Title: Protein content of sugarcane embryogenic callus in the multiplication phase (1 to 266 of 1600)

Embryogenic callus of the sugarcane hybrid cultivar SP80-3280 was sampled during the multiplication phase, just before transfer to a maturation treatment that drives somatic embryos to develop. Somatic embryogenesis lets whole plants be regenerated from cultured cells. Proteins were identified against the genome of a haploid Saccharum spontaneum, which is one of the progenitors of modern sugarcane hybrids.

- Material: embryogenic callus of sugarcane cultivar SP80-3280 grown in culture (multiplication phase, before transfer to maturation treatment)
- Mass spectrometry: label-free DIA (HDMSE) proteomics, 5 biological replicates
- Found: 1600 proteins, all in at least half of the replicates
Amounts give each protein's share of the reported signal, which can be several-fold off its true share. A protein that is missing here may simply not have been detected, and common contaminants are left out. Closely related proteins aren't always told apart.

Sspon.01G0024930-1P (Globulin-1 S allele): 12000 ppm; Sspon.01G0024930-2B (Globulin-1 S allele): 10000 ppm; Sspon.01G0048710-2D (globulin-1 S allele-like): 7700 ppm; Sspon.02G0008140-1A (elongation factor 1-alpha): 6700 ppm; Sspon.02G0049520-2D (histone H4): 6700 ppm; Sspon.04G0008670-4P (chitinase): 6600 ppm; Sspon.04G0016470-1A (peptidyl-prolyl cis-trans isomerase): 6300 ppm; Sspon.06G0012300-2B (glyceraldehyde-3-phosphate dehydrogenase 2, cytosolic): 6100 ppm; Sspon.01G0035630-2D (Vicilin-like seed storage protein): 5800 ppm; Sspon.06G0012300-4D (Glyceraldehyde-3-phosphate dehydrogenase 2, cytosolic): 5500 ppm; Sspon.01G0019480-1A (malate dehydrogenase, cytoplasmic): 5400 ppm; Sspon.01G0035630-1B (Vicilin-like seed storage protein): 5200 ppm; Sspon.04G0017410-1A (Phosphoglycerate kinase, cytosolic): 5200 ppm; Sspon.01G0052180-1P (L-ascorbate peroxidase 1, cytosolic): 4900 ppm; Sspon.04G0008860-1A (Glyceraldehyde-3-phosphate dehydrogenase 3, cytosolic): 4900 ppm; Sspon.07G0016700-1A (ferritin-1, chloroplastic): 4700 ppm; Sspon.03G0000790-2C (fructose-bisphosphate aldolase, cytoplasmic isozyme): 4700 ppm.
Sspon.04G0021320-1A (catalase isozyme 3): 4600 ppm; Sspon.08G0016040-2B (enolase 1): 4600 ppm; Sspon.03G0020430-1A (triosephosphate isomerase, cytosolic): 4500 ppm; Sspon.06G0013840-1A (Adenosylhomocysteinase): 4300 ppm; Sspon.02G0011960-3C (Heat shock protein 81-1): 4200 ppm; Sspon.07G0033790-1C (enolase 2): 4200 ppm; Sspon.04G0008670-3P (chitinase): 4100 ppm; Sspon.04G0012290-2B (fructose-bisphosphate aldolase 1, cytoplasmic): 4100 ppm; Sspon.07G0033790-2D (enolase 2): 4000 ppm; Sspon.02G0001740-1P (histone H2B.1): 3800 ppm; Sspon.03G0007870-3C (WD-40 repeat-containing protein MSI4): 3800 ppm; Sspon.04G0011250-1A (Peptidyl-prolyl cis-trans isomerase): 3800 ppm; Sspon.02G0008310-2B (UDP-glucose pyrophosphorylase): 3700 ppm; Sspon.01G0047700-1P (elongation factor 2): 3700 ppm; Sspon.06G0009730-1A (lactoylglutathione lyase): 3500 ppm; Sspon.01G0008860-4D (ricin B-like lectin R40C1): 3500 ppm; Sspon.05G0032150-1C (Peroxygenase 2): 3500 ppm.
Sspon.01G0057070-1C (CBS domain-containing protein CBSX3, mitochondrial): 3300 ppm; Sspon.08G0010120-1A (Restorer of fertility2): 3100 ppm; Sspon.05G0009790-1A (14-3-3-like protein GF14-6): 3100 ppm; Sspon.03G0003060-2C (Osmotin-like protein): 3000 ppm; Sspon.07G0009240-1A (elongation factor 1-alpha): 3000 ppm; Sspon.03G0028600-1B (cysteine proteinase EP-B 2): 2900 ppm; Sspon.01G0052010-1C (heat shock cognate 70 kDa protein): 2900 ppm; Sspon.05G0000690-1A (stem-specific protein TSJT1): 2900 ppm; Sspon.06G0027590-1B (basic 7S globulin): 2900 ppm; Sspon.01G0052770-1P (probable LL-diaminopimelate aminotransferase, chloroplastic): 2900 ppm; Sspon.02G0041800-2C (xylanase inhibitor protein 1-like): 2800 ppm; Sspon.05G0002840-2B (BAG family molecular chaperone regulator 1): 2800 ppm; Sspon.04G0014380-2C (phosphoenolpyruvate carboxylase 1): 2800 ppm; Sspon.04G0002890-1A (2-Cys peroxiredoxin BAS1, chloroplastic): 2800 ppm; Sspon.06G0024260-1B (60S acidic ribosomal protein P0): 2700 ppm; Sspon.04G0028840-2C (60S ribosomal protein L37a-1): 2700 ppm; Sspon.07G0002670-2B (Guanine nucleotide-binding protein subunit beta-like protein A): 2700 ppm.
Sspon.04G0014930-4P (elongation factor 1-gamma 3): 2700 ppm; Sspon.01G0038140-1B (vicilin-like seed storage protein At2g28490): 2700 ppm; Sspon.01G0008490-1P (Calmodulin): 2600 ppm; Sspon.05G0017460-2B (protein disulfide-isomerase): 2600 ppm; Sspon.01G0038140-2C (Vicilin-like seed storage protein): 2600 ppm; Sspon.03G0005720-1A (glutathione S-transferase 1): 2600 ppm; Sspon.01G0048710-1B (globulin-1 S allele-like): 2500 ppm; Sspon.02G0033420-1B (1-Cys peroxiredoxin PER1): 2500 ppm; Sspon.01G0026870-1A (glutamine synthetase root isozyme 2): 2500 ppm; Sspon.03G0016170-1A (germin-like protein 1-1): 2500 ppm; Sspon.02G0007310-1P (nucleoside diphosphate kinase 1): 2500 ppm; Sspon.02G0019440-1A (aquaporin PIP2-1): 2400 ppm; Sspon.06G0010630-2B (40S ribosomal protein S3-3): 2400 ppm; Sspon.07G0000910-1A (Thioredoxin H-type): 2400 ppm; Sspon.03G0027440-1B (glutathione S-transferase 3): 2400 ppm; Sspon.08G0000830-1A (catalase): 2400 ppm; Sspon.01G0003870-4D (serine/threonine-protein phosphatase PP2A-4 catalytic subunit-like): 2400 ppm.
Sspon.04G0018470-2B (eukaryotic initiation factor 4A-3): 2400 ppm; Sspon.08G0023250-1B (histone H3.2): 2300 ppm; Sspon.04G0003150-1A (PLAT domain-containing protein 3): 2300 ppm; Sspon.05G0000820-1A (pyruvate kinase, cytosolic isozyme): 2300 ppm; Sspon.01G0011020-1A (Non-specific lipid transfer protein-like 1): 2300 ppm; Sspon.07G0001630-1A (GTP-binding nuclear protein Ran-2): 2200 ppm; Sspon.07G0001510-1A (60S acidic ribosomal protein P2A): 2200 ppm; Sspon.01G0022960-1A (alpha-1,4-glucan-protein synthase): 2200 ppm; Sspon.07G0000910-2B (uncharacterized protein LOC8080085 isoform X1): 2200 ppm; Sspon.01G0008640-2B (late embryogenesis abundant protein 1): 2200 ppm; Sspon.05G0031410-1C (40S ribosomal protein S10-1): 2200 ppm; Sspon.02G0031860-1A (5-methyltetrahydropteroyltriglutamate--homocysteine methyltransferase 1): 2200 ppm; Sspon.04G0021340-4D (Luminal-binding protein 2): 2200 ppm; Sspon.01G0028210-1A (histone H2A variant 1): 2200 ppm; Sspon.03G0045840-1D (calcium-dependent protein kinase 2): 2200 ppm; Sspon.02G0029090-3C (probable mediator of RNA polymerase II transcription subunit 37c): 2200 ppm; Sspon.01G0001930-1A (40S ribosomal protein SA): 2100 ppm.
Sspon.03G0009670-1P (Aspartic proteinase A1): 2100 ppm; Sspon.03G0012830-2B (ATP-dependent zinc metalloprotease FTSH 5, mitochondrial): 2100 ppm; Sspon.04G0020870-2C (BAG family molecular chaperone regulator 7): 2100 ppm; Sspon.04G0004050-1A (glutamine synthetase): 2100 ppm; Sspon.07G0024880-1B (superoxide dismutase): 2100 ppm; Sspon.01G0037240-3D (40S ribosomal protein S20-1): 2000 ppm; Sspon.01G0032460-1P (salt tolerance protein): 2000 ppm; Sspon.06G0027590-1P (basic 7S globulin): 2000 ppm; Sspon.03G0006020-1A (aspartate aminotransferase, cytoplasmic): 2000 ppm; Sspon.01G0014210-1A (nucleoside diphosphate kinase 1): 2000 ppm; Sspon.01G0026860-2D (phosphoglucomutase, cytoplasmic 2): 1900 ppm; Sspon.08G0013240-1A (60S ribosomal protein L9): 1900 ppm; Sspon.01G0033960-1A (Cysteine proteinase inhibitor 8): 1900 ppm; Sspon.06G0020090-1B (nascent polypeptide-associated complex subunit alpha-like protein 1): 1900 ppm; Sspon.04G0030010-1B (translationally-controlled tumor protein homolog): 1900 ppm; Sspon.03G0008800-1P (ATP synthase subunit beta, mitochondrial): 1900 ppm; Sspon.01G0007290-1A (histone H2A): 1900 ppm.
Sspon.01G0046740-2C (adenylosuccinate synthetase 2, chloroplastic): 1900 ppm; Sspon.04G0015030-3C (aminopeptidase M1-A): 1900 ppm; Sspon.03G0034930-3D (cysteine proteinase inhibitor 12): 1900 ppm; Sspon.01G0040460-1B (40S ribosomal protein S19): 1900 ppm; Sspon.02G0006030-3C (probable histone H2A.2): 1900 ppm; Sspon.01G0021190-1A (actin-2): 1800 ppm; Sspon.07G0015180-2B (glutathione S-transferase DHAR2): 1800 ppm; Sspon.06G0025370-1B (14-3-3-like protein): 1800 ppm; Sspon.02G0012680-1A (peroxidase 17): 1800 ppm; Sspon.03G0010210-1P (malate dehydrogenase, mitochondrial): 1800 ppm; Sspon.05G0008290-4D (malate synthase, glyoxysomal): 1800 ppm; Sspon.02G0023270-1A (thioredoxin H-type): 1800 ppm; Sspon.04G0017510-3C (Cullin-associated NEDD8-dissociated protein 1): 1800 ppm; Sspon.05G0012390-4D (glycine--tRNA ligase, mitochondrial 1): 1700 ppm; Sspon.03G0024840-3C (40S ribosomal protein S15a-1): 1700 ppm; Sspon.01G0004170-1A (adenylosuccinate synthetase 1, chloroplastic): 1700 ppm; Sspon.01G0052010-1P (heat shock cognate 70 kDa protein): 1700 ppm.
Sspon.04G0003110-1A (annexin p35): 1700 ppm; Sspon.01G0012000-2D (probable nucleoredoxin 1-1): 1700 ppm; Sspon.04G0014420-2P (peroxidase P7-like): 1700 ppm; Sspon.03G0034930-1B (cysteine proteinase inhibitor 12): 1700 ppm; Sspon.03G0010130-1P (ketol-acid reductoisomerase, chloroplastic): 1700 ppm; Sspon.02G0034040-1B (elongation factor 1-delta 1): 1700 ppm; Sspon.01G0008000-1A (pathogenesis-related protein 1): 1700 ppm; Sspon.04G0016490-1A (glycine-rich protein 2): 1700 ppm; Sspon.05G0016310-2C (xylanase inhibitor protein 1): 1700 ppm; Sspon.01G0062670-1D (ADP-ribosylation factor 1-like): 1700 ppm; Sspon.04G0017410-1P (phosphoglycerate kinase, cytosolic): 1600 ppm; Sspon.05G0016040-1A (alcohol dehydrogenase 1): 1600 ppm; Sspon.08G0012290-1A (40S ribosomal protein S17-4): 1600 ppm; Sspon.08G0007100-2B (V-type proton ATPase subunit B 1): 1600 ppm; Sspon.05G0027810-1B (heat shock protein 82): 1600 ppm; Sspon.03G0026510-2D (Villin-2): 1600 ppm; Sspon.03G0001350-1A (Fructokinase-1): 1600 ppm.
Sspon.06G0006110-2B (HMG-Y-related protein A): 1600 ppm; Sspon.05G0012970-1A (2,3-dimethylmalate lyase-like): 1600 ppm; Sspon.01G0016620-1A (L-Aspartase-like family protein): 1600 ppm; Sspon.07G0012330-1A (peroxidase): 1600 ppm; Sspon.01G0009440-1A (60S ribosomal protein L22-2): 1500 ppm; Sspon.02G0013220-3P (alpha-amylase isozyme 3B): 1500 ppm; Sspon.05G0002870-1A (probable glutathione S-transferase GSTU1): 1500 ppm; Sspon.01G0032260-2B (40S ribosomal protein S4): 1500 ppm; Sspon.07G0001500-2B (40S ribosomal protein S12): 1500 ppm; Sspon.02G0008850-1A (hypothetical protein BAE44_0003349): 1500 ppm; Sspon.08G0015870-1A (Proteasome subunit beta type-6): 1500 ppm; Sspon.08G0008980-1A (Uncharacterized conserved protein (UCP030210)): 1500 ppm; Sspon.01G0046280-2D (Serine/threonine protein phosphatase 2A 57 kDa regulatory subunit B' beta isoform): 1500 ppm; Sspon.04G0025740-1B (copper transport protein ATX1-like): 1500 ppm; Sspon.01G0004450-1A (proteasome subunit alpha type-6): 1500 ppm; Sspon.07G0032490-1C (USP family protein): 1500 ppm; Sspon.03G0032470-3D (putative aldo-keto reductase 1): 1500 ppm.
Sspon.01G0020150-1A (aquaporin TIP3-1): 1500 ppm; Sspon.06G0023260-1B (putative aconitate hydratase, cytoplasmic): 1500 ppm; Sspon.08G0008780-3C (formate dehydrogenase 1, mitochondrial): 1500 ppm; Sspon.04G0014520-1A (60S ribosomal protein L11): 1500 ppm; Sspon.03G0038090-1C (cationic peroxidase SPC4): 1500 ppm; Sspon.01G0031280-3D (actin-depolymerizing factor 3): 1500 ppm; Sspon.01G0038140-1P (Vicilin-like seed storage protein): 1500 ppm; Sspon.02G0001640-1A (elongation factor 1-beta): 1500 ppm; Sspon.06G0023260-2C (putative aconitate hydratase, cytoplasmic): 1500 ppm; Sspon.03G0011410-1A (peroxiredoxin-2C): 1500 ppm; Sspon.02G0013220-1P (alpha-amylase isozyme 3D): 1400 ppm; Sspon.04G0012270-1A (40S ribosomal protein S27): 1400 ppm; Sspon.07G0010050-1A (ERBB-3 BINDING PROTEIN 1): 1400 ppm; Sspon.05G0016310-1P (xylanase inhibitor protein 1): 1400 ppm; Sspon.02G0000380-1A (L-ascorbate peroxidase 2, cytosolic): 1400 ppm; Sspon.05G0002180-1A (D-3-phosphoglycerate dehydrogenase 3, chloroplastic): 1400 ppm; Sspon.06G0002800-1A (non-specific lipid transfer protein GPI-anchored 1): 1400 ppm.
Sspon.07G0006270-2B (probable mediator of RNA polymerase II transcription subunit 37c): 1400 ppm; Sspon.02G0042000-1B (40S ribosomal protein S18): 1400 ppm; Sspon.01G0040760-2C (cysteine proteinase inhibitor 8-like): 1400 ppm; Sspon.05G0007230-1A (Peroxygenase 2): 1400 ppm; Sspon.01G0021020-3C (low-temperature-induced 65 kDa protein): 1400 ppm; Sspon.04G0026090-1B (late embryogenesis abundant protein D-34-like): 1400 ppm; Sspon.02G0020180-1A (60S ribosomal protein L8): 1400 ppm; Sspon.01G0002150-1A (putative aconitate hydratase, cytoplasmic): 1400 ppm; Sspon.07G0004190-1A (Ras-related protein Rab7): 1400 ppm; Sspon.04G0014600-1A (citrate synthase 3, peroxisomal-like): 1400 ppm; Sspon.01G0002300-1A (60S ribosomal protein L23): 1400 ppm; Sspon.06G0001460-1A: 1400 ppm; Sspon.08G0014800-1A (profilin LP04): 1400 ppm; Sspon.01G0005520-1A (40S ribosomal protein S3a): 1400 ppm; Sspon.02G0022460-1A (40S ribosomal protein S2-3): 1400 ppm; Sspon.07G0009340-2B (dehydrin): 1300 ppm; Sspon.02G0009630-1A (probable 6-phosphogluconolactonase 4, chloroplastic): 1300 ppm.
Sspon.06G0006090-1A (14-3-3-like protein GF14-C): 1300 ppm; Sspon.02G0031860-3C (5-methyltetrahydropteroyltriglutamate--homocysteine methyltransferase 1): 1300 ppm; Sspon.01G0008860-1A (ricin B-like lectin R40C1): 1300 ppm; Sspon.05G0008290-1A (Malate synthase, glyoxysomal): 1300 ppm; Sspon.07G0013660-3D (glucose and ribitol dehydrogenase homolog): 1300 ppm; Sspon.05G0016070-1A (serine carboxypeptidase-like 42): 1300 ppm; Sspon.01G0027980-1A (alcohol dehydrogenase 1 isoform X1): 1300 ppm; Sspon.01G0025420-1A (proteasome subunit beta type-2): 1300 ppm; Sspon.07G0007540-3C (40S ribosomal protein S12): 1300 ppm; Sspon.01G0002150-1P (putative aconitate hydratase, cytoplasmic): 1300 ppm; Sspon.01G0035630-1P (Vicilin-like seed storage protein): 1300 ppm; Sspon.06G0004210-2B (60S ribosomal protein L10a): 1300 ppm; Sspon.08G0022540-2C (sucrose synthase 1): 1300 ppm; Sspon.01G0038520-1B (outer envelope pore protein 16-2, chloroplastic): 1300 ppm; Sspon.04G0001610-1A (leucine aminopeptidase 2, chloroplastic): 1300 ppm; Sspon.05G0012390-2B (glycine--tRNA ligase, mitochondrial 1): 1300 ppm; Sspon.02G0004110-2B (eukaryotic translation initiation factor 5A): 1300 ppm.
Sspon.04G0005750-4D (60S ribosomal protein L12): 1300 ppm; Sspon.02G0018830-1A (monodehydroascorbate reductase): 1300 ppm; Sspon.02G0003430-1A (60S ribosomal protein L27a-3): 1200 ppm; Sspon.07G0027940-1P (Clathrin, heavy chain): 1200 ppm; Sspon.04G0022930-1B (ADP,ATP carrier protein 2, mitochondrial): 1200 ppm; Sspon.02G0011010-1A (60S ribosomal protein L32-1): 1200 ppm; Sspon.02G0022200-2B (40S ribosomal protein S12): 1200 ppm; Sspon.02G0013900-2C (aldehyde dehydrogenase family 7 member A1): 1200 ppm; Sspon.03G0017970-2B (Monocopper oxidase-like protein SKU5): 1200 ppm; Sspon.02G0004590-1A (alpha-tubulin): 1200 ppm; Sspon.04G0031260-2D (alpha-amylase type B isozyme-like): 1200 ppm; Sspon.07G0007390-4D (Putative patellin family protein): 1200 ppm; Sspon.02G0031930-2B (cysteine synthase): 1200 ppm; Sspon.06G0013830-2B (Serine hydroxymethyltransferase 4): 1200 ppm; Sspon.05G0020400-2P (Putative alpha-L-arabinofuranosidase family protein): 1200 ppm; Sspon.02G0018830-4D (monodehydroascorbate reductase): 1200 ppm; Sspon.06G0012930-1A (fructokinase-2): 1200 ppm.
Sspon.07G0017580-2B (V-type proton ATPase subunit C): 1200 ppm; Sspon.03G0021880-4D (phospholipase D alpha 1): 1200 ppm; Sspon.03G0033880-1B (asparagine--tRNA ligase, cytoplasmic 1): 1200 ppm; Sspon.08G0010420-2B (ketose-bisphosphate aldolase class-II family protein): 1200 ppm; Sspon.08G0013780-1A (proteasome subunit alpha type-4-2): 1100 ppm; Sspon.05G0001800-3D (26S proteasome non-ATPase regulatory subunit 7 homolog A): 1100 ppm; Sspon.01G0002910-3C (proteasome subunit alpha type-5): 1100 ppm; Sspon.04G0017520-1A (tubulin beta chain): 1100 ppm; Sspon.01G0029750-1A (probable glutathione S-transferase GSTU1): 1100 ppm; Sspon.08G0025330-1C (polyubiquitin): 1100 ppm; Sspon.08G0004100-1A (phosphoglycerate kinase, cytosolic): 1100 ppm; Sspon.01G0012990-1A (pyruvate, phosphate dikinase 2 isoform X1): 1100 ppm; Sspon.04G0018190-2B (putative leucine-rich repeat receptor-like kinase): 1100 ppm; Sspon.02G0005730-1A (Universal stress protein PHOS34): 1100 ppm; Sspon.01G0026900-1A (NADH dehydrogenase [ubiquinone] iron-sulfur protein 1, mitochondrial): 1100 ppm; Sspon.02G0029080-1A (Osmotin-like protein): 1100 ppm; Sspon.04G0009330-1P (glycerophosphodiester phosphodiesterase GDPDL3): 1100 ppm.
Sspon.04G0005750-1A (60S ribosomal protein L12): 1100 ppm; Sspon.03G0006680-2D (NADP-dependent malic enzyme): 1100 ppm; Sspon.04G0003970-1A (dihydropyrimidine dehydrogenase (NADP(+)), chloroplastic): 1100 ppm; Sspon.04G0017870-2B (SNF1-related protein kinase regulatory subunit gamma-like PV42a): 1100 ppm; Sspon.02G0039620-1B (Polyadenylate-binding protein 2): 1100 ppm; Sspon.07G0015170-1A (legumin-like protein): 1100 ppm; Sspon.05G0019670-1P (Pyruvate kinase 1, cytosolic): 1100 ppm; Sspon.04G0012290-3C (fructose-bisphosphate aldolase 1, cytoplasmic): 1100 ppm; Sspon.01G0007600-1A (beta-glucosidase BoGH3B-like): 1100 ppm; Sspon.06G0014320-1A (SUMO-activating enzyme subunit 1A-like): 1100 ppm; Sspon.08G0007950-3C (protein DJ-1 homolog A): 1100 ppm; Sspon.05G0003730-3D (60S ribosomal protein L23a): 1100 ppm; Sspon.05G0019670-4D (pyruvate kinase 1, cytosolic): 1100 ppm; Sspon.07G0004130-2B (alpha,alpha-trehalose-phosphate synthase): 1100 ppm; Sspon.04G0009080-1A (elongation factor Tu, chloroplastic): 1100 ppm; Sspon.02G0048980-2D (proteasome subunit beta type-4): 1100 ppm; Sspon.08G0026670-1C (probable aquaporin TIP2-2): 1000 ppm.
Sspon.03G0008800-3C (ATP synthase subunit beta, mitochondrial): 1000 ppm; Sspon.03G0009900-1A (V-type proton ATPase subunit E): 1000 ppm; Sspon.04G0030660-1P (3-ketoacyl-CoA thiolase 2, peroxisomal-like): 1000 ppm; Sspon.02G0027260-1T (40S ribosomal protein S9-2): 1000 ppm; Sspon.02G0010910-1A (proteasome subunit beta type-1): 1000 ppm; Sspon.08G0001270-2B (endoplasmin homolog): 1000 ppm; Sspon.03G0013850-2B (protein usf): 1000 ppm; Sspon.08G0017570-1B (Peptidyl-prolyl cis-trans isomerase, microsomal): 1000 ppm; Sspon.05G0012190-1A (calnexin homolog): 1000 ppm; Sspon.03G0001320-1A (60S ribosomal protein L5-1): 1000 ppm; Sspon.03G0014960-3C (dihydrolipoyl dehydrogenase 1, mitochondrial): 1000 ppm.

Globulin-1 seed storage proteins rank above even elongation factor 1-alpha and the glycolytic enzymes, which fits the embryo-like character of this callus. Defence proteins such as chitinase and osmotin-like protein are also prominent. Callus is a heterogeneous mass of cells, so the list averages over embryogenic and non-embryogenic cell types.